## Toxoplasma gondii TGGT1_315490 rhoptry protein ROP10

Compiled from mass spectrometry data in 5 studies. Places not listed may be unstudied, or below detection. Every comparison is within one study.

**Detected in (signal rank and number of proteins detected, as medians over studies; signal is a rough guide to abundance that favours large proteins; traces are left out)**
- tachyzoites | #720 of 4400 (3 studies, 570 to 1500)
- cultured cells | #610 of 2600 (1 study)

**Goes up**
- cultured human cells | Toxoplasma gondii infection vs uninfected | quantified only in infected (n=6)